== sdhC (Succinate dehydrogenase, cytochrome b-558 subunit), Staphylococcus aureus ==

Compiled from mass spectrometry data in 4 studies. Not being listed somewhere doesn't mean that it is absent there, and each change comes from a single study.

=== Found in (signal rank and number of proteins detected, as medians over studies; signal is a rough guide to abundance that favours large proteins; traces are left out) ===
- cultured cells [rank 990 of 1700 (2 studies, 950 to 1000)]

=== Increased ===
- S. aureus Newman cultured in TSB; crizotinib (0.5x MIC, 1 h) vs untreated: 23× (n=3)
- cells of Staphylococcus aureus USA300 LAC grown in TSB; 6 h vs 3 h of growth: 1.9× (n=4)
- cells of Staphylococcus aureus USA300 LAC grown in TSB; 16 h vs 3 h of growth: 2.8× (n=4)